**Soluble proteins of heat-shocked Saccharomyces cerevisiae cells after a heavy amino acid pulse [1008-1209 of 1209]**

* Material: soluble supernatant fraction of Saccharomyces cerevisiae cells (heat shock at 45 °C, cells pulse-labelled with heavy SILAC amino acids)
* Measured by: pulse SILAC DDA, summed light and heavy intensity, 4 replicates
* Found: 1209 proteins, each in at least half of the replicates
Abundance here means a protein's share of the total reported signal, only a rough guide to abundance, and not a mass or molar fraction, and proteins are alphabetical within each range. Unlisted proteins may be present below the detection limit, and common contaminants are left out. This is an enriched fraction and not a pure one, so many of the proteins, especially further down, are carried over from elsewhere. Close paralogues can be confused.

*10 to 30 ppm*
gene	name	known_location
ACO2	Homocitrate dehydratase, mitochondrial	mitochondrion
AKL1	Serine/threonine-protein kinase AKL1	
AKR1	Palmitoyltransferase AKR1	early endosome membrane and Golgi
ANP1	Mannan polymerase II complex ANP1 subunit	endoplasmic reticulum and Golgi
APM3	AP-3 complex subunit mu	Golgi and cytoplasmic vesicle membrane
ARG8	Acetylornithine aminotransferase, mitochondrial	mitochondrion
ASF1	Histone chaperone ASF1	nucleus
BAP2	Leu/Val/Ile amino-acid permease	cell membrane
BAP3	Valine amino-acid permease	membrane
CDC21	Thymidylate synthase	nucleus
CET1	mRNA-capping enzyme subunit beta	nucleus
DIC1	Mitochondrial dicarboxylate transporter	mitochondrion
DOP1	Protein DOP1	Golgi
ELP3	Elongator complex protein 3	cytoplasm and nucleus
ERG12	Mevalonate kinase	cytoplasm and cytosol
ERG24	Delta(14)-sterol reductase ERG24	membrane
ERV41	ER-derived vesicles protein ERV41	endoplasmic reticulum and Golgi
ESS1	Peptidyl-prolyl cis-trans isomerase ESS1	cytoplasm and nucleus
FAT1	Very long-chain fatty acid transport protein	lipid droplet and cell membrane
FCY1	Cytosine deaminase	cytoplasm and nucleus
FMP10	Uncharacterized mitochondrial membrane protein FMP10	mitochondrion
FOL1	Folic acid synthesis protein FOL1	mitochondrion
GCD14	tRNA (adenine(58)-N(1))-methyltransferase catalytic subunit TRM61	nucleus
GEA2	ARF guanine-nucleotide exchange factor 2	cytoplasm and cytosol
GIM5	Prefoldin subunit 5	
GON7	EKC/KEOPS complex subunit GON7	nucleus and chromosome
GOR1	Glyoxylate reductase 1	cytoplasm and nucleus
GOS1	Golgi SNAP receptor complex member 1	Golgi
GPH1	Glycogen phosphorylase	cytoplasm and cytosol
HEK2	Heterogeneous nuclear rnp K-like protein 2	cytoplasm and p-body
HEM12	Uroporphyrinogen decarboxylase	nucleus and cytoplasm
INO80	Chromatin-remodeling ATPase INO80	nucleus
IVY1	Protein IVY1	vacuole
KCC4	Probable serine/threonine-protein kinase KCC4	bud neck
KTR4	Probable mannosyltransferase KTR4	membrane
LCB2	Serine palmitoyltransferase 2	cytoplasm and endoplasmic reticulum
LEM3	Phospholipid-transporting ATPase accessory subunit LEM3	cell membrane
LEU9	2-isopropylmalate synthase 2, mitochondrial	mitochondrion
MAM3	Protein MAM3	vacuole
MAP1	Methionine aminopeptidase 1	cytoplasm
MHP1	MAP-homologous protein 1	cytoplasm and cytoskeleton
MNN1	Alpha-1,3-mannosyltransferase MNN1	Golgi
MSC1	Meiotic sister chromatid recombination protein 1	
NEO1	Phospholipid-transporting ATPase NEO1	endosome membrane and Golgi
NIC96	Nucleoporin NIC96	nucleus and nuclear pore complex
NIT3	Omega-amidase NIT3	
NMA111	Pro-apoptotic serine protease NMA111	nucleus
NPL4	Nuclear protein localization protein 4	cytoplasm and perinuclear region
NUP120	Nucleoporin NUP120	nucleus and nuclear pore complex
NUP133	Nucleoporin NUP133	nucleus and nuclear pore complex
NUP159	Nucleoporin NUP159	nucleus and nuclear pore complex
NUP85	Nucleoporin NUP85	nucleus and nuclear pore complex
OM45	Mitochondrial outer membrane protein OM45	mitochondrion
PRS4	Ribose-phosphate pyrophosphokinase 4	cytoplasm
PSD1	Phosphatidylserine decarboxylase proenzyme 1, mitochondrial	mitochondrion and lipid droplet
PUF4	Pumilio homology domain family member 4	
PXP2	Peroxisomal protein 2	peroxisome and cytoplasm
RBG1	Ribosome-interacting GTPase 1	cytoplasm
RCN2	Regulator of calcineurin 2	cytoplasm
RNA15	mRNA 3'-end-processing protein RNA15	nucleus
RPB8	DNA-directed RNA polymerases I, II, and III subunit RPABC3	nucleus
RPC53	DNA-directed RNA polymerase III subunit RPC4	nucleus
RQC2	Ribosome quality control complex subunit 2	cytoplasm
RTC5	Restriction of telomere capping protein 5	cytoplasm
RTG2	Retrograde regulation protein 2	
RTS1	Serine/threonine-protein phosphatase 2A 56 kDa regulatory subunit delta isoform	cytoplasm and nucleus
SDS23	Protein SDS23	cytoplasm and nucleus
SEC22	Protein transport protein SEC22	membrane and endoplasmic reticulum
SEC28	Coatomer subunit epsilon	cytoplasm and Golgi
SEC65	Signal recognition particle subunit SEC65	cytoplasm
SHS1	Seventh homolog of septin 1	membrane and bud neck
SKI2	Antiviral helicase SKI2	cytoplasm
SLM1	Phosphatidylinositol 4,5-bisphosphate-binding protein SLM1	cell membrane
SLX9	Ribosome biogenesis protein SLX9	nucleus and nucleolus
SMI1	Cell wall assembly regulator SMI1	nucleus
SOL1	6-phosphogluconolactonase-like protein 1	cytoplasm and nucleus
SPB1	27S pre-rRNA (guanosine(2922)-2'-O)-methyltransferase	nucleus and nucleolus
SPC3	Signal peptidase complex subunit 3	endoplasmic reticulum
SPE4	Spermine synthase SPE4	
SRY1	L-threo-3-hydroxyaspartate ammonia-lyase	
SSD1	Protein SSD1	
SSF1	Ribosome biogenesis protein SSF1	nucleus and nucleolus
SSM4	ERAD-associated E3 ubiquitin-protein ligase DOA10	endoplasmic reticulum and nucleus
SSP120	Protein SSP120	
SSQ1	Iron-sulfur cluster biogenesis chaperone, mitochondrial	mitochondrion
TFG1	Transcription initiation factor IIF subunit alpha	nucleus
TIF4632	Eukaryotic initiation factor 4F subunit p130	cytoplasm
TMA46	Translation machinery-associated protein 46	cytoplasm
TRM3	tRNA (guanosine(18)-2'-O)-methyltransferase	cytoplasm
TRM9	tRNA (carboxymethyluridine(34)-5-O)-methyltransferase	cytoplasm and nucleus
UFD1	Ubiquitin fusion degradation protein 1	
UTP9	U3 small nucleolar RNA-associated protein 9	nucleus and nucleolus
VHS2	Protein VHS2	cytoplasm
VTI1	t-SNARE VTI1	prevacuolar compartment membrane and Golgi
YIF1	Protein transport protein YIF1	endoplasmic reticulum and Golgi
YME1	Mitochondrial inner membrane i-AAA protease supercomplex subunit YME1	mitochondrion
YME2	Mitochondrial escape protein 2	mitochondrion
YMR178W	Uncharacterized protein YMR178W	
YNL015W	PBI2 SGDID:S000004960, Chr XIV from 605384-605611, Genome Release 64-2-1, Verified ORF, Cytosolic inhibitor of vacuolar proteinase B (PRB1)	
YOR182C		
YPI1	Type 1 phosphatases regulator YPI1	nucleus

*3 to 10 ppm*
symbol	description	known_location
ABZ2	Aminodeoxychorismate lyase	cytoplasm
AFG3	Mitochondrial inner membrane m-AAA protease component YTA10	mitochondrion
ALG2	Alpha-1,3/1,6-mannosyltransferase ALG2	endoplasmic reticulum
APE4	Aspartyl aminopeptidase 4	cytoplasm and vacuole
APL2	AP-1 complex subunit beta-1	cell membrane and membrane
APL5	AP-3 complex subunit delta	Golgi and cytoplasmic vesicle
APL6	AP-3 complex subunit beta	Golgi and cytoplasmic vesicle
ARO9	Aromatic amino acid aminotransferase 2	cytoplasm
ATP18	ATP synthase subunit J, mitochondrial	mitochondrion
BNI5	Bud neck protein 5	cytoplasm and bud neck
BOS1	Protein transport protein BOS1	Golgi and endoplasmic reticulum
CGI121	EKC/KEOPS complex subunit CGI121	nucleus and chromosome
CKA1	Casein kinase II subunit alpha	
CMK2	Calcium/calmodulin-dependent protein kinase II	
COX13	Cytochrome c oxidase subunit 13, mitochondrial	mitochondrion
CYR1	Adenylate cyclase	
DYN2	Dynein light chain 1, cytoplasmic	cytoplasm and cytoskeleton
ECM1	Shuttling pre-60S factor ECM1	nucleus and nucleolus
EFM1	Protein-lysine N-methyltransferase EFM1	cytoplasm
EMC2	ER membrane protein complex subunit 2	endoplasmic reticulum
ENT1	Epsin-1	cytoplasm and membrane
EPS1	ER-retained PMA1-suppressing protein 1	endoplasmic reticulum
FAR8	Factor arrest protein 8	cytoplasm and endoplasmic reticulum
FIS1	Mitochondrial fission 1 protein	mitochondrion
GAL83	SNF1 protein kinase subunit beta-3	cytoplasm and nucleus
GCD1	Translation initiation factor eIF2B subunit gamma	cytoplasm and cytosol
GRH1	GRASP65 homolog protein 1	cytoplasm and Golgi
HAT2	Histone acetyltransferase type B subunit 2	cytoplasm and nucleus
HBS1	Elongation factor 1 alpha-like protein	cytoplasm
HFD1	Fatty aldehyde dehydrogenase HFD1	lipid droplet and mitochondrion
HOC1	Putative glycosyltransferase HOC1	Golgi
HRI1	Protein HRI1	cytoplasm and nucleus
ISN1	IMP-specific 5'-nucleotidase 1	
KAP122	Importin beta-like protein KAP122	nucleus
KEX1	Pheromone-processing carboxypeptidase KEX1	Golgi
KEX2	Kexin	Golgi
LTP1	Low molecular weight phosphotyrosine protein phosphatase	cytoplasm
MAK21	Ribosome biogenesis protein MAK21	nucleus and nucleolus
MEU1	S-methyl-5'-thioadenosine phosphorylase	cytoplasm and nucleus
MLC1	Myosin light chain 1	bud neck and bud tip
MSN5	Protein MSN5	
MTR2	mRNA transport regulator MTR2	nucleus
NFU1	NifU-like protein, mitochondrial	mitochondrion
NSA1	Ribosome biogenesis protein NSA1	nucleus and nucleolus
NUP170	Nucleoporin NUP170	nucleus and nuclear pore complex
NUP188	Nucleoporin NUP188	nucleus and nuclear pore complex
NUP57	Nucleoporin NUP57	nucleus and nuclear pore complex
PEX19	Peroxisomal membrane protein import receptor PEX19	cytoplasm and peroxisome
PFF1	Vacuolar membrane protease	vacuole
PLB1	Lysophospholipase 1	cell membrane
PPH22/PPH21	Serine/threonine-protein phosphatase PP2A-2 catalytic subunit	
PTK2	Serine/threonine-protein kinase PTK2/STK2	nucleus and cytoplasm
RAM1	Protein farnesyltransferase subunit beta	cytoplasm
RET3	Coatomer subunit zeta	cytoplasm and Golgi
RPA43	DNA-directed RNA polymerase I subunit RPA43	nucleus and nucleolus
RRB1	Ribosome assembly protein RRB1	nucleus
RRP14	Ribosomal RNA-processing protein 14	nucleus and nucleolus
RRP15	Ribosomal RNA-processing protein 15	nucleus and nucleolus
RRP40	Exosome complex component RRP40	cytoplasm and nucleus
RSR1	Ras-related protein RSR1	cell membrane
SAP185	SIT4-associating protein SAP185	
SDH3	Succinate dehydrogenase [ubiquinone] cytochrome b subunit, mitochondrial	mitochondrion
SDS24	Protein SDS24	cytoplasm
SKG6	Protein SKG6	membrane
SKI8	Antiviral protein SKI8	cytoplasm and nucleus
SRC1	Inner nuclear membrane protein SRC1	nucleus
SRO9	RNA-binding protein SRO9	cytoplasm
STV1	V-type proton ATPase subunit a, Golgi isoform	endosome membrane and Golgi
SUB1	RNA polymerase II transcriptional coactivator SUB1	nucleus
TDA3	Putative oxidoreductase TDA3	cytoplasm and late endosome
THO2	THO complex subunit 2	nucleus
TOA2	Transcription initiation factor IIA subunit 2	cytoplasm and nucleus
TOM1	E3 ubiquitin-protein ligase TOM1	nucleus and nucleolus
UBP6	Ubiquitin carboxyl-terminal hydrolase 6	
VAN1	Mannan polymerase I complex VAN1 subunit	endoplasmic reticulum and Golgi
VBA4	Vacuolar basic amino acid transporter 4	vacuole
VPS5	Vacuolar protein sorting-associated protein 5	cytoplasm and Golgi
XRN1	5'-3' exoribonuclease 1	cytoplasm and perinuclear region
YER034W	Uncharacterized protein YER034W	
YGR111W	Uncharacterized protein YGR111W	
YIP5	Protein YIP5	membrane
YMC2	Carrier protein YMC2, mitochondrial	mitochondrion
YML079W	Uncharacterized protein YML079W	
YOL098C	Uncharacterized protein YOL098C	
YPT10	GTP-binding protein YPT10	cell membrane and vesicle
YSP2	Membrane-anchored lipid-binding protein YSP2	mitochondrion and endoplasmic reticulum
YTA12	Mitochondrial inner membrane m-AAA protease component YTA12	mitochondrion
YUH1	Ubiquitin carboxyl-terminal hydrolase YUH1	
ZIM17	Mitochondrial protein import protein ZIM17	mitochondrion

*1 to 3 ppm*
gene_name	protein_name	known_location
ALG5	Dolichyl-phosphate beta-glucosyltransferase	endoplasmic reticulum
CNA1	Serine/threonine-protein phosphatase 2B catalytic subunit A1	
COX15	Heme A synthase COX15	mitochondrion
ERG27	3-keto-steroid reductase ERG27	endoplasmic reticulum and lipid droplet
GPT2	Glycerol-3-phosphate O-acyltransferase 2	lipid droplet and endoplasmic reticulum
PIC2	Mitochondrial phosphate carrier protein 2	mitochondrion
SGM1	Protein SGM1	Golgi
UBA2	Ubiquitin-activating enzyme E1-like	nucleus
UBP2	Ubiquitin carboxyl-terminal hydrolase 2	
VPS29	Vacuolar protein sorting-associated protein 29	
YGL114W	Putative oligopeptide transporter YGL114W	membrane
YMR196W	Uncharacterized protein YMR196W	